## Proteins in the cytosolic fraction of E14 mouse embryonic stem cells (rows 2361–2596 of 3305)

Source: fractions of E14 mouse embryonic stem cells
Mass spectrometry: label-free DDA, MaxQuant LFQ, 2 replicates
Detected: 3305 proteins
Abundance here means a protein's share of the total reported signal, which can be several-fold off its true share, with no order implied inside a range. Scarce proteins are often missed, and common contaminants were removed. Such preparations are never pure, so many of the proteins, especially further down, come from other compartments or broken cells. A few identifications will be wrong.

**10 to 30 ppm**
gene_name	name	known_location
Abcb7	Iron-sulfur clusters transporter ABCB7, mitochondrial	mitochondrion
Acot8	Acyl-coenzyme A thioesterase 8	peroxisome
Acsl1	Long-chain-fatty-acid--CoA ligase 1	mitochondrion and peroxisome
Ajuba	LIM domain-containing protein ajuba	cytoplasm and cytoskeleton
Akr1b8	Aldose reductase-related protein 2	cytoplasm
Akr7a2	Aflatoxin B1 aldehyde reductase member 2	mitochondrion and Golgi
Ampd2	AMP deaminase 2	
Anapc7	Anaphase-promoting complex subunit 7	cytoplasm and cytoskeleton
Ankle2	Ankyrin repeat and LEM domain-containing protein 2	endoplasmic reticulum
Arfgap2	ADP-ribosylation factor GTPase-activating protein 2	cytoplasm and Golgi
Arih1	E3 ubiquitin-protein ligase ARIH1	cytoplasm and nucleus
Atp6v0d1	V-type proton ATPase subunit d 1	membrane and lysosome
Aurka	Aurora kinase A	cytoplasm and cytoskeleton
Bcar1	Breast cancer anti-estrogen resistance protein 1	cell junction and focal adhesion
Brd2	Bromodomain-containing protein 2	nucleus and chromosome
Cc2d1b	Coiled-coil and C2 domain-containing protein 1B	nucleus
Ccdc25	Coiled-coil domain-containing protein 25	cell membrane and endomembrane system
Ccdc47	PAT complex subunit CCDC47	endoplasmic reticulum and rough endoplasmic reticulum membrane
Cdk4	Cyclin-dependent kinase 4	cytoplasm and nucleus
Cds2	Phosphatidate cytidylyltransferase 2	endoplasmic reticulum
Cetn2	Centrin-2	cytoplasm and cytoskeleton
Chaf1a	Chromatin assembly factor 1 subunit A	nucleus
Cks1b	Cyclin-dependent kinases regulatory subunit 1	
Cobl	Protein cordon-bleu	cell membrane and cytoplasm
Cops7b	COP9 signalosome complex subunit 7b	cytoplasm and nucleus
Coro7	Coronin-7	Golgi and cytoplasmic vesicle
Cstf2t	Cleavage stimulation factor subunit 2 tau variant	nucleus
Cuta	Protein CutA	
Cwc22	Pre-mRNA-splicing factor CWC22 homolog	nucleus
Ddah1	N(G),N(G)-dimethylarginine dimethylaminohydrolase 1	
Ddx41	Probable ATP-dependent RNA helicase DDX41	nucleus and cytoplasm
Ddx51	ATP-dependent RNA helicase DDX51	nucleus and nucleolus
Degs1	Sphingolipid delta(4)-desaturase DES1	mitochondrion and endoplasmic reticulum
Dhcr7	7-dehydrocholesterol reductase	endoplasmic reticulum
Dhrs7b	Dehydrogenase/reductase SDR family member 7B	endoplasmic reticulum
Dhx33	ATP-dependent RNA helicase DHX33	nucleus and nucleolus
Dnajc11	DnaJ homolog subfamily C member 11	mitochondrion
Dnajc5	DnaJ homolog subfamily C member 5	cytoplasm and cytosol
Dpm1	Dolichol-phosphate mannosyltransferase subunit 1	endoplasmic reticulum
Eci2	Enoyl-CoA delta isomerase 2	mitochondrion and peroxisome
Eif1ad	Probable RNA-binding protein EIF1AD	nucleus
Eif4ebp2	Eukaryotic translation initiation factor 4E-binding protein 2	cytoplasm and nucleus
Emc1	ER membrane protein complex subunit 1	endoplasmic reticulum
Engase	Cytosolic endo-beta-N-acetylglucosaminidase	cytoplasm and cytosol
Ercc6l	DNA excision repair protein ERCC-6-like	chromosome and centromere
Erlin2	Erlin-2	endoplasmic reticulum
Ermp1	Endoplasmic reticulum metallopeptidase 1	endoplasmic reticulum
Espl1	Separin	cytoplasm and nucleus
Esyt1	Extended synaptotagmin-1	endoplasmic reticulum and cell membrane
Exoc4	Exocyst complex component 4	midbody and midbody ring
Fastkd2	FAST kinase domain-containing protein 2, mitochondrial	mitochondrion
Fbp2	Fructose-1,6-bisphosphatase isozyme 2	cell junction and cytoplasm
Fbxo15	F-box only protein 15	
Fn1	Fibronectin	secreted and extracellular space
Fnbp4	Formin-binding protein 4	
Gale	UDP-glucose 4-epimerase	
Gapvd1	GTPase-activating protein and VPS9 domain-containing protein 1	membrane and endosome
Gatd3	Glutamine amidotransferase-like class 1 domain-containing protein 3, mitochondrial	mitochondrion
Gfpt1	Glutamine--fructose-6-phosphate aminotransferase [isomerizing] 1	
Gga3	ADP-ribosylation factor-binding protein GGA3	Golgi and endosome membrane
Ghitm	Growth hormone-inducible transmembrane protein	mitochondrion
Gm2a	Ganglioside GM2 activator	lysosome
Gna13	Guanine nucleotide-binding protein subunit alpha-13	membrane and melanosome
Golph3	Golgi phosphoprotein 3	Golgi and mitochondrion
Gpn3	GPN-loop GTPase 3	
Gpt2	Alanine aminotransferase 2	
Gsk3a	Glycogen synthase kinase-3 alpha	
Gtf3c1	General transcription factor 3C polypeptide 1	nucleus
Hbs1l	HBS1-like protein	cytoplasm
Hikeshi	Protein Hikeshi	cytoplasm and cytosol
Hmgb3	High mobility group protein B3	nucleus and chromosome
Hook1	Protein Hook homolog 1	cytoplasm and cytoskeleton
Irf2bp2	Interferon regulatory factor 2-binding protein 2	cytoplasm and nucleus
Jmjd1c	Probable JmjC domain-containing histone demethylation protein 2C	nucleus
Kctd5	BTB/POZ domain-containing protein KCTD5	cytoplasm and cytosol
Kdm3b	Lysine-specific demethylase 3B	nucleus
L2hgdh	L-2-hydroxyglutarate dehydrogenase, mitochondrial	mitochondrion
Lamtor3	Ragulator complex protein LAMTOR3	late endosome membrane
Letm1	Mitochondrial proton/calcium exchanger protein	mitochondrion
Lims1	LIM and senescent cell antigen-like-containing domain protein 1	cell junction and focal adhesion
Lmna	Prelamin-A/C	nucleus and nucleoplasm
Lpcat1	Lysophosphatidylcholine acyltransferase 1	endoplasmic reticulum and Golgi
Lrch2	Leucine-rich repeat and calponin homology domain-containing protein 2	
Map1lc3b	Microtubule-associated protein 1 light chain 3 beta	cytoplasmic vesicle and autophagosome membrane
Map2k2	Dual specificity mitogen-activated protein kinase kinase 2	cytoplasm and membrane
Map4k4	Mitogen-activated protein kinase kinase kinase kinase 4	cytoplasm
Map4k5	Mitogen-activated protein kinase kinase kinase kinase 5	cytoplasm
Marchf5	E3 ubiquitin-protein ligase MARCHF5	mitochondrion and endoplasmic reticulum
Maz	Myc-associated zinc finger protein	nucleus
Mccc1	Methylcrotonoyl-CoA carboxylase subunit alpha, mitochondrial	mitochondrion
Med22	Mediator of RNA polymerase II transcription subunit 22	nucleus
Mga	MAX gene-associated protein	nucleus
Mlh1	DNA mismatch repair protein Mlh1	nucleus and chromosome
Mphosph10	U3 small nucleolar ribonucleoprotein protein MPP10	nucleus and nucleolus
Mrfap1	MORF4 family-associated protein 1	nucleus and cytoplasm
Mrpl1	Large ribosomal subunit protein uL1m	mitochondrion
Mrpl10	Large ribosomal subunit protein uL10m	mitochondrion
Mrpl15	Large ribosomal subunit protein uL15m	mitochondrion
Mrpl22	Large ribosomal subunit protein uL22m	mitochondrion
Mrpl4	Large ribosomal subunit protein uL4m	mitochondrion
Mrpl41	Large ribosomal subunit protein mL41	mitochondrion
Mrpl43	Large ribosomal subunit protein mL43	mitochondrion
Mrpl48	Large ribosomal subunit protein mL48	mitochondrion
Mrps17	Small ribosomal subunit protein uS17m	mitochondrion
Mrps18b	Small ribosomal subunit protein mS40	mitochondrion
Mrps2	Small ribosomal subunit protein uS2m	mitochondrion
Mrps28	Small ribosomal subunit protein bS1m	mitochondrion
Msmo1	Methylsterol monooxygenase 1	endoplasmic reticulum
Mtmr7	Phosphatidylinositol-3-phosphate phosphatase MTMR7	cytoplasm and endomembrane system
Mtor	Serine/threonine-protein kinase mTOR	lysosome and endoplasmic reticulum
Myadm	Myeloid-associated differentiation marker	membrane
Naa35	N-alpha-acetyltransferase 35, NatC auxiliary subunit	cytoplasm
Naxd	ATP-dependent (S)-NAD(P)H-hydrate dehydratase	mitochondrion
Ncln	BOS complex subunit NCLN	endoplasmic reticulum
Ndc1	Nucleoporin NDC1	nucleus and nuclear pore complex
Ndufa10	NADH dehydrogenase [ubiquinone] 1 alpha subcomplex subunit 10, mitochondrial	mitochondrion
Ndufa5	NADH dehydrogenase [ubiquinone] 1 alpha subcomplex subunit 5	mitochondrion
Ndufaf7	Protein arginine methyltransferase NDUFAF7, mitochondrial	mitochondrion
Ndufb9	NADH dehydrogenase [ubiquinone] 1 beta subcomplex subunit 9	mitochondrion
Ndufs8	NADH dehydrogenase [ubiquinone] iron-sulfur protein 8, mitochondrial	mitochondrion
Nes	Nestin	
Nfyb	Nuclear transcription factor Y subunit beta	nucleus
Nol11	Nucleolar protein 11	nucleus and nucleolus
Nop16	Nucleolar protein 16	nucleus and nucleolus
Nptn	Neuroplastin	cell membrane and postsynaptic density
Nt5c2	Cytosolic purine 5'-nucleotidase	cytoplasm and cytosol
Nudt4	Diphosphoinositol polyphosphate phosphohydrolase 2	cytoplasm
Nuf2	Kinetochore protein Nuf2	nucleus and chromosome
Nup188	Nucleoporin NUP188	nucleus and nuclear pore complex
Nusap1	Nucleolar and spindle-associated protein 1	cytoplasm and nucleus
Nxt1	NTF2-related export protein 1	nucleus and cytoplasm
Ostf1	Osteoclast-stimulating factor 1	cytoplasm
Oxnad1	Oxidoreductase NAD-binding domain-containing protein 1	
Pals2	Protein PALS2	membrane
Pcbp4	Poly(rC)-binding protein 4	cytoplasm
Pcm1	Pericentriolar material 1 protein	cytoplasm and cytoskeleton
Pcyt2	Ethanolamine-phosphate cytidylyltransferase	
Pdk3	[Pyruvate dehydrogenase (acetyl-transferring)] kinase isozyme 3, mitochondrial	mitochondrion
Pds5b	Sister chromatid cohesion protein PDS5 homolog B	nucleus
Pecam1	Platelet endothelial cell adhesion molecule	cell membrane and membrane raft
Pef1	Peflin	cytoplasm and endoplasmic reticulum
Pfkm	ATP-dependent 6-phosphofructokinase, muscle type	cytoplasm and cell projection
Pgm1	Phosphoglucomutase-1	cytoplasm
Pgm2	Phosphopentomutase	cytoplasm and cytosol
Pir	Pirin	nucleus and cytoplasm
Plxnb2	Plexin-B2	cell membrane
Pmvk	Phosphomevalonate kinase	cytoplasm and cytosol
Polr2d	DNA-directed RNA polymerase II subunit RPB4	nucleus
Polr2i	DNA-directed RNA polymerase II subunit RPB9	nucleus and nucleolus
Ppig	Peptidyl-prolyl cis-trans isomerase G	nucleus
Ppil3	Peptidyl-prolyl cis-trans isomerase-like 3	
Prodh	Proline dehydrogenase 1, mitochondrial	mitochondrion
Psme3ip1	PSME3-interacting protein	nucleus
Ptcd2	Pentatricopeptide repeat-containing protein 2, mitochondrial	mitochondrion
Ptpn11	Tyrosine-protein phosphatase non-receptor type 11	cytoplasm
Pum2	Pumilio homolog 2	cytoplasm and cytoplasmic granule
Pus1	Pseudouridylate synthase 1 homolog	nucleus and cytoplasm
Pygb	Glycogen phosphorylase, brain form	
Rab3gap1	Rab3 GTPase-activating protein catalytic subunit	cytoplasm and endoplasmic reticulum
Rab3ip	Rab-3A-interacting protein	cytoplasm and nucleus
Rbbp9	Serine hydrolase RBBP9	
Rbm19	Probable RNA-binding protein 19	nucleus and nucleolus
Riok2	Serine/threonine-protein kinase RIO2	cytoplasm
Rnaseh2c	Ribonuclease H2 subunit C	nucleus
Rnf7	RING-box protein 2	cytoplasm and nucleus
Rpp38	Ribonuclease P protein subunit p38	nucleus and nucleolus
Rptor	Regulatory-associated protein of mTOR	cytoplasm and lysosome
Rrp7a	Ribosomal RNA-processing protein 7 homolog A	nucleus and nucleolus
S100a10	Protein S100-A10	
Saal1	Protein SAAL1	nucleus
Scamp1	Secretory carrier-associated membrane protein 1	Golgi and recycling endosome membrane
Scarb2	Lysosome membrane protein 2	lysosome
Sdf2l1	Stromal cell-derived factor 2-like protein 1	endoplasmic reticulum
Sdhc	Succinate dehydrogenase cytochrome b560 subunit, mitochondrial	mitochondrion
Sec24a	Protein transport protein Sec24A	cytoplasmic vesicle and copii-coated vesicle membrane
Selenof	Selenoprotein F	endoplasmic reticulum
Shq1	Protein SHQ1 homolog	cytoplasm and cytosol
Sigmar1	Sigma non-opioid intracellular receptor 1	nucleus and cytoplasmic vesicle
Skt	Sickle tail protein	cytoplasm and cytoskeleton
Slc12a7	Solute carrier family 12 member 7	cell membrane
Slc38a4	Sodium-coupled neutral amino acid transporter 4	cell membrane and cell projection
Smyd3	Histone-lysine N-methyltransferase SMYD3	cytoplasm and nucleus
Snap47	Synaptosomal-associated protein 47	endomembrane system and cytoplasm
Snf8	Vacuolar-sorting protein SNF8	cytoplasm and endosome membrane
Sparc	SPARC	secreted and extracellular space
Spryd4	SPRY domain-containing protein 4	
Srsf4	Serine/arginine-rich splicing factor 4	nucleus
Ssr4	Translocon-associated protein subunit delta	endoplasmic reticulum
Stag2	Cohesin subunit SA-2	nucleus and chromosome
Stau1	Double-stranded RNA-binding protein Staufen homolog 1	cytoplasm and rough endoplasmic reticulum
Stx12	Syntaxin-12	endosome membrane and Golgi
Suz12	Polycomb protein Suz12	nucleus and chromosome
Swi5	DNA repair protein SWI5 homolog	nucleus
Taf8	Transcription initiation factor TFIID subunit 8	nucleus and cytoplasm
Tamm41	Phosphatidate cytidylyltransferase, mitochondrial	mitochondrion
Tdp2	Tyrosyl-DNA phosphodiesterase 2	nucleus and pml body
Tet1	Methylcytosine dioxygenase TET1	nucleus and chromosome
Timm8b	Mitochondrial import inner membrane translocase subunit Tim8 B	mitochondrion
Tmco1	Calcium load-activated calcium channel	endoplasmic reticulum and Golgi
Tmem97	Sigma intracellular receptor 2	rough endoplasmic reticulum membrane and nucleus
Tmx1	Thioredoxin-related transmembrane protein 1	endoplasmic reticulum and mitochondrion
Tox4	TOX high mobility group box family member 4	nucleus and chromosome
Tprkb	EKC/KEOPS complex subunit Tprkb	cytoplasm and cytosol
Trappc13	Trafficking protein particle complex subunit 13	
Txn2	Thioredoxin, mitochondrial	mitochondrion
Uap1l1	UDP-N-acetylhexosamine pyrophosphorylase-like protein 1	
Ube3c	Ubiquitin-protein ligase E3C	
Ung	Uracil-DNA glycosylase	mitochondrion and nucleus
Unk	RING finger protein unkempt homolog	cytoplasm
Usp48	Ubiquitin carboxyl-terminal hydrolase 48	cytoplasm and nucleus
Utf1	Undifferentiated embryonic cell transcription factor 1	nucleus
Utp6	U3 small nucleolar RNA-associated protein 6 homolog	nucleus and nucleolus
Vma22	Vacuolar ATPase assembly protein VMA22	endosome and lysosome
Vrk1	Serine/threonine-protein kinase VRK1	nucleus and cytoplasm
Vti1b	Vesicle transport through interaction with t-SNAREs homolog 1B	early endosome membrane and late endosome membrane
Wdr33	pre-mRNA 3' end processing protein WDR33	nucleus
Wdr45b	WD repeat domain phosphoinositide-interacting protein 3	preautophagosomal structure and lysosome
Wdr70	WD repeat-containing protein 70	
Wrap53	Telomerase Cajal body protein 1	nucleus and cajal body
Znf106	Zinc finger protein 106	nucleus and nucleolus
Znf428	Zinc finger protein 428	

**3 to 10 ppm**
gene	protein	known_location
Atp13a1	Endoplasmic reticulum transmembrane helix translocase	endoplasmic reticulum
Aurkb	Aurora kinase B	nucleus and chromosome
Baiap2	BAR/IMD domain-containing adapter protein 2	cytoplasm and membrane
Mrpl19	Large ribosomal subunit protein bL19m	mitochondrion
Mrps15	Small ribosomal subunit protein uS15m	mitochondrion
Napg	Gamma-soluble NSF attachment protein	membrane and Golgi
Sde2	Splicing regulator SDE2	nucleus and cytoplasm
Slc7a7	Y+L amino acid transporter 1	basolateral cell membrane
Snap23	Synaptosomal-associated protein 23	cell membrane and synapse
Stam2	Signal transducing adapter molecule 2	cytoplasm and early endosome membrane
Timm23	Mitochondrial import inner membrane translocase subunit Tim23	mitochondrion
Trmt6	tRNA (adenine(58)-N(1))-methyltransferase non-catalytic subunit TRM6	nucleus
Ube2a	Ubiquitin-conjugating enzyme E2 A	late endosome and lysosome
Ube2e2/Ube2e3	Ubiquitin-conjugating enzyme E2 E2	
Wasl	Actin nucleation-promoting factor WASL	cytoplasm and cytoskeleton